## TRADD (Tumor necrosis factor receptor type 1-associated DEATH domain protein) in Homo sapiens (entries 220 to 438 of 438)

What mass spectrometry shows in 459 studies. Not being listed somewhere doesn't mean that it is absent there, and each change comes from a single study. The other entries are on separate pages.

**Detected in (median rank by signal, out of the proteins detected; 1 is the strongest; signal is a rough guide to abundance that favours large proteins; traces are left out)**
breast — #3600 of 6600 (2 studies, 3000 to 4100)
fibroblasts — #3400 of 6000 (2 studies, 3200 to 3700)
iPSC-derived astrocytes — #3700 of 6900 (2 studies, 2900 to 4400)
PNT1A cells — #3200 of 5300 (1 study)
CaOV3 cells — #3200 of 5000 (1 study)
H460 cells — #3600 of 6500 (1 study)
pancreatic stellate cells — #2900 of 4200 (1 study)
DLD-1 cells — #4200 of 8900 (3 studies, 3400 to 4400)
SU.86.86 cells — #4000 of 7900 (1 study)
H1299 cells — #3900 of 7500 (2 studies, 3600 to 4200)
intestinal organoid monolayers (Homo sapiens with microbial community) — #3600 of 6300 (1 study)
low-grade serous ovarian carcinoma cell lines — #3300 of 5500 (1 study)
HUVEC-CS cells — #3500 of 5900 (1 study)
pleura — #3400 of 5500 (1 study)
A549 cells (Homo sapiens with Influenza A virus) — #3900 of 7300 (2 studies, 3200 to 4600)
aortic smooth muscle cells — #3300 of 5300 (1 study)
Calu-3 cells — #4000 of 7400 (2 studies, 2900 to 5100)
osteosarcoma cells — #3900 of 7100 (1 study)
HEK293 Flp-In cells — #4300 of 8400 (1 study)
esophagus — #3600 of 5900 (2 studies, 3200 to 4000)
T-ALL cells — #4000 of 7500 (1 study)
luminal progenitor cells — #3500 of 5800 (1 study)
MDA-MB-231 cells — #3700 of 6400 (13 studies, middle half 3300 to 4400)
MDA-MB-231-LM2 cells — #3500 of 5600 (1 study)
hTERT RPE-1 cells — #4200 of 7800 (2 studies, 3700 to 4600)
SD-1 cells — #3600 of 5700 (1 study)
intestinal organoid monolayers — #3800 of 6300 (1 study)
SW620 cells — #3900 of 6800 (3 studies, 3100 to 4800)
mesenchymal stem cells — #4000 of 7200 (2 studies, 3600 to 4400)
AGS cells — #3500 of 5300 (3 studies, 3400 to 4600)
A549-ACE2 cells (Homo sapiens with Severe acute respiratory syndrome coronavirus 2) — #3600 of 5700 (1 study)
AC16 cells — #3900 of 6500 (2 studies, 3700 to 4000)
RCC4 cells — #3800 of 6300 (1 study)
JHOC-5 cells — #4000 of 6900 (2 studies, 3200 to 4700)
ARPE-19 cells — #3900 of 6600 (2 studies, 3200 to 4600)
K562 cells — #4000 of 7000 (11 studies, middle half 3500 to 4400)
A549 cells (Homo sapiens with Simian adenovirus Y25 with Severe acute respiratory syndrome coronavirus 2) — #3900 of 6400 (1 study)
LNCaP cells — #3900 of 6400 (4 studies, 3600 to 4600)
MV4-11 cells — #4000 of 6700 (3 studies, 3500 to 4200)
CD34+ hematopoietic stem/progenitor cells — #4100 of 7000 (1 study)
A549-ACE2 cells — #3700 of 5700 (1 study)
HFFF-TERT fibroblasts (Homo sapiens with Human betaherpesvirus 5) — #4300 of 7800 (1 study)
thoracic aorta — #4000 of 6800 (1 study)
A549-ACE2 cells (Homo sapiens with Severe acute respiratory syndrome-related coronavirus) — #3700 of 5700 (1 study)
Ramos cells — #4000 of 6600 (1 study)
liver metastasis — #4100 of 7000 (1 study)
A375 cells — #4100 of 7000 (4 studies, 2700 to 5200)
Caco-2 cells (Homo sapiens with Severe acute respiratory syndrome coronavirus 2) — #3900 of 6300 (2 studies, 3100 to 4700)
HFF-1 cells (Homo sapiens with Human betaherpesvirus 5) — #3500 of 5100 (1 study)
LS180 cells — #5100 of 11000 (1 study)
kidney cortex — #3900 of 6200 (1 study)
SK-MEL-147 cells — #4400 of 8000 (1 study)
pancreatic cancer cells — #4100 of 7000 (2 studies, 4000 to 4300)
NCI-H1568 cells — #4200 of 7200 (1 study)
Huh7 cells — #4500 of 8200 (3 studies, 670 to 6400)
anterior lens capsule — #3700 of 5500 (1 study)
HFFF-TERT fibroblasts (Homo sapiens with human cytomegalovirus) — #3800 of 5800 (1 study)
MFM223 and MDA-MB-231 cells — #4200 of 6900 (1 study)
valve interstitial cells — #4300 of 7600 (1 study)
pelvis bone marrow — #3700 of 5500 (1 study)
liver spheroids — #3900 of 5900 (1 study)
ovarian tumor — #4300 of 7300 (3 studies, 3600 to 4800)
colorectal cancer organoids — #4000 of 6400 (1 study)
HCCLM3 cells — #3800 of 5800 (1 study)
THP-1 macrophages — #3800 of 5600 (3 studies, 2800 to 4800)
MCF10A cells — #4300 of 7400 (3 studies, 3400 to 4400)
NCI-H292 cells — #3900 of 6000 (1 study)
HEK293T cells — #4600 of 8100 (6 studies, 2700 to 5600)
AML cells — #3900 of 6000 (1 study)
LM2 cells — #4400 of 7400 (1 study)
HEK293 cells — #4600 of 8200 (5 studies, 3900 to 5600)
differentiated neural progenitor cells — #4000 of 5900 (1 study)
Calu-3 cells (Homo sapiens with Severe acute respiratory syndrome coronavirus 2) — #4400 of 7400 (3 studies, 2900 to 4600)
colon goblet cells — #4300 of 6800 (1 study)
Ewing sarcoma cells — #4400 of 7300 (1 study)
RS4;11 cells — #4000 of 5800 (1 study)
SKOV3-IP1 cells — #4200 of 6300 (1 study)
pancreatic islets — #4400 of 6900 (1 study)
colon organoids — #4600 of 7500 (1 study)
Jurkat cells — #4600 of 7500 (7 studies, 3400 to 5300)
HCT116 cells — #4500 of 7200 (9 studies, middle half 4200 to 5400)
AsPC-1 cells — #4400 of 6700 (1 study)
SKM-1 cells — #4100 of 6000 (1 study)
SH-SY5Y cells — #5000 of 8900 (6 studies, 2600 to 6300)
HepG2 cells — #4800 of 8200 (6 studies, 3400 to 5100)
KYSE-270 cells — #4900 of 8300 (1 study)
iPSC-derived endothelial cells — #4400 of 6700 (1 study)
TIG-3 cells — #4400 of 6700 (1 study)
MEG-01 cells — #4700 of 7400 (1 study)
U937 cells — #4400 of 6400 (1 study)
HMC3 cells — #5000 of 8200 (1 study)
iPSC-derived astrocytes (Homo sapiens with JC polyomavirus) — #4800 of 7600 (1 study)
Flp-In T-REx 293 cells — #5100 of 8300 (1 study)
transplanted colon organoids — #4600 of 6700 (1 study)
U1 cells (Homo sapiens with Human immunodeficiency virus 1) — #4500 of 6400 (1 study)
GSC456 glioblastoma stem cells — #4700 of 7000 (1 study)
LS1034 cells — #5000 of 7900 (1 study)
PSN1 cells — #5300 of 8900 (1 study)
22Rv1 cells — #4600 of 6700 (3 studies, 2600 to 4900)
LPS141 cells — #5200 of 8200 (1 study)
MEL202 R625G-DEG cells — #5100 of 7900 (1 study)
prostate cancer cells — #5300 of 8400 (2 studies, 4200 to 6300)
BLM cells — #5100 of 7700 (1 study)
mesangial cells — #4800 of 6800 (1 study)
THP-1 macrophages (Homo sapiens with Vaccinia virus) — #4900 of 7200 (1 study)
renal proximal tubular epithelial cells — #5100 of 7500 (1 study)
renal proximal tubular epithelial cells (Homo sapiens with BK polyomavirus) — #5100 of 7500 (1 study)
urothelial cells (Homo sapiens with BK polyomavirus) — #5200 of 7500 (1 study)
kidney tubular epithelial cells — #5800 of 9200 (1 study)
NALM-6 cells — #5400 of 8100 (1 study)
HT-1080 cells — #5600 of 8200 (3 studies, 3000 to 5900)

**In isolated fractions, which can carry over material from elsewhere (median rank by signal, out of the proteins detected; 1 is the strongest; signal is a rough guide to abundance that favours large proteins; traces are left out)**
IMR-90 cells, insoluble fraction — #2200 of 7300 (1 study)

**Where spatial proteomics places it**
cytosol — U2OS cells, HEK293 cells, SGBS adipocytes, SGBS preadipocytes, CFBE41o- cells

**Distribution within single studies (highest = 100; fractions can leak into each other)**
pleura cancer cell lines 100, kidney cancer cell lines 72, autonomic ganglia cancer cell lines 66, breast cancer cell lines 59, down to thyroid cancer cells 20
SUM149PT cells 100, BT-20 cells 84, HCC1143 cells 82, MCF7 cells 72, down to HCC1419 cells 43
HCC1937 cells 100, MDA-MB-468 cells 80, MDA-MB-453 cells 64, MDA-MB-231 cells 59, down to SUM185PE cells 34
liver sinusoidal endothelial cells 100, hepatic stellate cells 53, hepatocytes 22, Kupffer cells 15
foreskin fibroblasts 100, embryoid bodies 18, induced pluripotent stem cells 15
foreskin fibroblasts 100, embryoid bodies 43, embryonic stem cells 24
SK-MEL-1 cells 100, G-361 cells 83, RPMI-7951 cells 59, SK-MEL-3 cells 58, down to A375 cells 38
CCRF-SB cells 100, COG-LL-356h cells 96, TALL-104 cells 77, PEER cells 70, down to KARPAS-45 cells 30
COR-L24 cells 100, SU.86.86 cells 51, TT cells 45, KYSE-270 cells 25
SK-N-AS cells 100, CAL-33 cells 90, Jurkat cells 50, HEK293T cells 28
SNU-387 cells 100, HLF cells 77, HepG2 cells 70, PLC/PRF/5 cells 66, down to HuH-6 cells 29
NCI-H2030 cells 100, NCI-H1975 cells 84, A431 cells 73, MCF7 cells 69, down to BLM cells 31
SNU-387 cells 100, HLF cells 77, HepG2 cells 70, PLC/PRF/5 cells 66, down to PH5CH-LTm cells 25

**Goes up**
human A375 melanoma cells | vemurafenib (24 h) vs untreated | 1.6x (n=3)
human A549 lung epithelial cells carrying an ISG15-promoter Renilla reporter (AIR cells) | IFN-beta deltaS13 10x vs mock | 2x (n=3)
human A549-ACE2 cells | SARS-CoV-2 infection (24 h) vs mock | 1.9x (n=4)
human stem cell-derived lung alveolar type II epithelial cells | nsp15 H235A EndoU mutant vs wild-type SARS-CoV-2 (72 h) | 1.6x (n=3)
human acute myeloid leukaemia cells | TGS1 knockdown vs control shRNA | 1.5x (n=3)
extracellular vesicles isolated from human amniotic fluid | term vs second trimester gestation | 1.9x (n=6)
human Calu-3 cells | SARS-CoV-2 infection (24 h) vs mock | 1.7x (n=3)
chronically stimulated human primary CD8+ T cells expanded in culture | TWS119 (7 µmol/L) vs DMSO | 2.2x (n=3)
primary chronic lymphocytic leukemia B cells from peripheral blood of patients, cultured ex vivo | 24 h after BCR stimulation vs before stimulation | quantified only in 24 h (n=6)
primary chronic lymphocytic leukemia B cells from peripheral blood of patients, cultured ex vivo | 48 h after BCR stimulation vs before stimulation | quantified only in 48 h (n=6)
primary chronic lymphocytic leukemia B cells from peripheral blood of patients, cultured ex vivo | 96 h after BCR stimulation vs before stimulation | quantified only in 96 h (n=6)
microdissected parenchymal regions of pancreas from pancreatic ductal adenocarcinoma patients | neoplastic parenchyma vs histologically healthy acinar parenchyma | 1.9x (n=9)
human HCCLM3 hepatocellular carcinoma cells | TGFB1 (10 ng/mL, 48 h) vs untreated | 1.9x (n=3)
human HEK293T cells | chronic heat stress 39 °C for 4 days vs 37 °C, Hsp90α knockout | 1.5x (n=3)
human HEK293T cells | DMAC1 knockout vs wild type | 1.6x (n=3)
human hTERT RPE-1 retinal pigment epithelial cells | ionizing radiation-induced senescence vs proliferating cells | 2x (n=4)
NP-40-insoluble fraction of human IMR90 lung fibroblasts | replicative senescent vs proliferative | 1.6x (n=4)
NP-40-insoluble fraction of human IMR90 lung fibroblasts | replicative senescent vs proliferative, both ATP-supplemented | 1.5x (n=4)
NP-40-soluble fraction of human IMR90 lung fibroblasts | replicative senescent vs proliferative | 1.7x (n=4)
NP-40-soluble fraction of human IMR90 lung fibroblasts | replicative senescent vs proliferative, both ATP-supplemented | 1.7x (n=4)
proliferative early-passage human IMR90 lung fibroblasts | Inflachromene (5 days) vs untreated | 1.9x (n=3)
proliferative early-passage human IMR90 lung fibroblasts | serum starvation (0.01% FBS, 1 day) vs complete medium | 1.7x (n=3)
human IMR90 lung fibroblasts | replicative senescence vs proliferative cells | 1.7x (n=4)
human IMR90 lung fibroblasts | replicative senescence vs proliferative, both treated with 8 uM Bortezomib for 4 h | 1.6x (n=4)
H9 human embryonic stem cells differentiating into induced neurons by NGN2 induction | day 1 vs day 0 of neuronal differentiation | 3.3x (n=2)
H9 human embryonic stem cells differentiating into induced neurons by NGN2 induction | day 2 vs day 0 of neuronal differentiation | 9x (n=2)
H9 human embryonic stem cells differentiating into induced neurons by NGN2 induction | day 4 vs day 0 of neuronal differentiation | 11x (n=2)
H9 human embryonic stem cells differentiating into induced neurons by NGN2 induction | day 6 vs day 0 of neuronal differentiation | 7.5x (n=2); this study has 3 more such comparisons
human iPSC-derived endothelial cells vs human induced pluripotent stem cells | iPSC-derived endothelial cells (day 21) vs undifferentiated iPSCs | quantified only in iEC (n=3)
macrophages differentiated from human induced pluripotent stem cells | IFNγ plus LPS (48 h) vs untreated | 2x (n=3)
human iPSC-derived macrophages (KOLF2 line) differentiated in culture | LPS (24 h) vs unstimulated | 1.6x (n=3)
human Ff-I01 iPSCs differentiated into hepatocyte-like cells in 2D culture | day 7 of differentiation vs day 0 iPSCs | 1.8x (n=3)
human Ff-I01 iPSCs differentiated into hepatocyte-like cells in 2D culture | day 9 of differentiation vs day 0 iPSCs | 1.8x (n=3)
human Ff-I01 iPSCs differentiated into hepatocyte-like cells in 2D culture | day 11 of differentiation vs day 0 iPSCs | 1.9x (n=3)
human Ff-I01 iPSCs differentiated into hepatocyte-like cells in 2D culture | day 13 of differentiation vs day 0 iPSCs | 2.2x (n=3); this study has 2 more such comparisons
human LNCaP cells grown in charcoal-stripped serum medium | 10 nM R1881 vs ethanol vehicle | 2.9x (n=3)
human MCF10A cells | TGF-β1 (10 days) vs untreated | 1.3x (n=2)
human MCF7 breast cancer cells | long-term estrogen-deprived (LTED) cells in their own estrogen-free medium vs parental cells in normal medium | 1.8x (n=3)
human MCF7 breast cancer cells | tamoxifen-resistant (TAMR) cells with 4-hydroxytamoxifen vs parental cells in normal medium | 1.5x (n=3)
human MCF7 breast cancer cells | long-term estrogen deprivation vs parental regular medium | 1.7x (n=3)
human MDA-MB-231 triple-negative breast cancer cells | cisplatin-resistant vs cisplatin-sensitive | 1.6x (n=3)
human MDA-MB-231 breast cancer cells | palbociclib (7 days) vs DMSO, in serum-containing medium | 2x (n=2)
human MDA-MB-231 breast cancer cells | palbociclib (7 days) vs DMSO, serum-free medium for the last 24 h | 1.9x (n=3)
human MDA-MB-231 triple-negative breast cancer cells | radioresistant vs parental (radiosensitive) | 3.2x (n=3)
pancreatic cells differentiated in vitro from human embryonic stem cell line HUES8 | day 59 duct-like organoids vs day 13 pancreatic progenitors | 2.1x (n=3)
human PC3 prostate cancer cells vs human RWPE-1 benign prostate epithelial cells | PC3 prostate cancer cells vs benign RWPE-1 cells, both in MEM | 2.6x (n=3)
human PC3 cells | compound T (48 h) vs DMSO | 1.5x (n=3)
human ReNcell neural stem cells differentiated into neurons | day 18 vs day 0 of neuronal induction, 2D culture | 2x (n=2)
human SH-SY5Y neuroblastoma cells | FT671 vs DMSO, undifferentiated | 3x (n=3)
human SH-SY5Y neuroblastoma cells | differentiation for 10 days vs undifferentiated, wild type | 1.7x (n=3)
full-thickness skin biopsies from leg wounds of healthy older adults | 2 days after wounding vs 1 day after wounding | 1.3x (n=14)
full-thickness skin biopsies from leg wounds of healthy older adults | 7 days after wounding vs 1 day after wounding | 1.3x (n=14)
human SW1222 colorectal cancer cells | hypoxia vs normoxia, both at pH 6.4 | 1.8x (n=3)
human SW620 colorectal adenocarcinoma cells vs human SW480 colorectal adenocarcinoma cells | SW620 vs SW480 cells | 1.8x (n=3)
PMA-differentiated human THP-1 macrophages | heat-inactivated MVA (12 h) vs mock-infected (12 h) | 1.3x (n=2)
human naive pluripotent stem cells differentiated in 2D culture toward trophectoderm | 2% DMSO vs N2B27 medium without DMSO | 2.1x
trophoblast organoids derived from human trophoblast stem cells | BAP1 overexpression vs control | 1.7x (n=3)

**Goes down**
primary B cells isolated from human peripheral blood and cultured | EBV infection (4 days) vs uninfected | 1.5x (n=3)
primary B cells isolated from human peripheral blood and cultured | EBV infection (7 days) vs uninfected | 1.5x (n=3)
laser-microdissected epithelial cells from human fallopian tube lesions and high-grade serous carcinoma | STIL vs FOXJ1-negative epithelium | 1.6x (n=8)
laser-microdissected epithelial cells from human fallopian tube lesions and high-grade serous carcinoma | p53 signature vs FOXJ1-negative epithelium | 1.7x (n=5)
laser-microdissected epithelial cells from human fallopian tube lesions and high-grade serous carcinoma | invasive carcinoma vs FOXJ1-negative epithelium | 2.2x (n=6)
human HCT-116 colon cancer cells | CB039 (24 h) vs DMSO | 1.7x (n=4)
human HCT116 cells | indisulam (24 h) vs DMSO | 2x (n=6)
human HFF-1 foreskin fibroblasts | HCMV infection (72 h) vs mock, in wild-type cells | 1.5x (n=4)
human induced pluripotent stem cells 201B7 vs human dermal fibroblasts HDF1388 in culture | iPSC 201B7 vs parental dermal fibroblasts | quantified only in Fibroblasts (n=3)
human K562 cells stably transduced with a lentiviral vector | LIN28A overexpression vs empty vector | 1.5x (n=3)
immortalized human KM155C25 skeletal muscle satellite cells | differentiation day 3 (72 h) vs proliferating myoblasts (day -1) | 1.3x (n=3)
immortalized human KM155C25 skeletal muscle satellite cells | differentiation day 4 (96 h) vs proliferating myoblasts (day -1) | 1.4x (n=3)
early-stage non-small cell lung cancer tumours | large cell neuroendocrine carcinoma vs adenocarcinoma | 1.5x (n=10)
monocyte-derived myeloid cells from healthy human blood donors vs monocytes from healthy human blood donors | M2 macrophages vs monocytes | 2.6x (n=3)
monocyte-derived myeloid cells from healthy human blood donors | CAF-induced MDSC vs immature dendritic cells | 1.5x (n=3)
primary human myotubes differentiated in culture from skeletal muscle myoblasts in serum-free medium | IGF1 supplementation vs none, day 7 of differentiation | 1.7x (n=4)
primary human myotubes differentiated in culture from skeletal muscle myoblasts in serum-free medium | IGF1 supplementation vs none, day 8 of differentiation | 1.7x (n=4)
primary human myotubes differentiated in culture from skeletal muscle myoblasts in serum-free medium | IGF1 supplementation vs none, day 9 of differentiation | 1.5x (n=4)
primary human myotubes differentiated in culture from skeletal muscle myoblasts in serum-free medium | IGF1 supplementation vs none, day 10 of differentiation | 1.6x (n=4)
primary human myotubes differentiated in culture from skeletal muscle myoblasts in serum-free medium | day 10 vs day 1 of differentiation, with IGF1 | 1.7x (n=4)
in vitro stimulated primary human T cells | chronic vs acute stimulation at day 6 | 2x (n=3)
in vitro stimulated primary human T cells | chronic vs acute stimulation at day 8 | 3.1x (n=3)
human THP-1 cells | Semliki Forest virus infection vs mock | 1.8x (n=4)
human U-2 OS osteosarcoma cells | CPSF6 knockdown vs non-silencing control, both at 39 °C | 1.6x (n=4)
human U-2 OS osteosarcoma cells | 32 °C vs 37 °C in non-silencing control cells | 1.8x (n=4)
human U-2 OS osteosarcoma cells | 32 °C vs 37 °C in CPSF6 knockdown cells | 1.6x (n=4)

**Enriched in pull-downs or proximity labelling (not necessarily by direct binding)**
TNF receptor complexes pulled down with TNF from human melanoma cells | biotinylated TNF pulldown vs unlabeled TNF control | 130x (n=3)

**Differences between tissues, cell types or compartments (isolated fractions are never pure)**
Homo sapiens CD4+ T cells | nucleus vs cytosol, resting cells | 4.1x lower (n=3)
Homo sapiens CD4+ T cells | membrane/organelle fraction vs cytosol, resting cells | 3.7x lower (n=3)
Homo sapiens | embryonic stem cells vs foreskin fibroblasts | quantified only in Fibroblasts (n=3)
laser-microdissected epithelial cells from human fallopian tube lesions and high-grade serous carcinoma | FOXJ1-positive vs FOXJ1-negative epithelium | 1.7x higher (n=25)
Homo sapiens | fibroblasts vs iPSCs | 6.6x higher (n=3)
Homo sapiens | foreskin fibroblasts vs HS980 embryonic stem cells | 3x higher (n=3)
Homo sapiens | HUVECs vs iPSCs | quantified only in HUVEC (n=3)
Homo sapiens | liver sinusoidal endothelial cells vs hepatocytes | 3.5x higher (n=3)

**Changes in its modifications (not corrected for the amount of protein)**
K163 acetylation (Q15628): human JJN3 multiple myeloma cells | KANSL2 knockout vs wild type | 2x lower (n=4)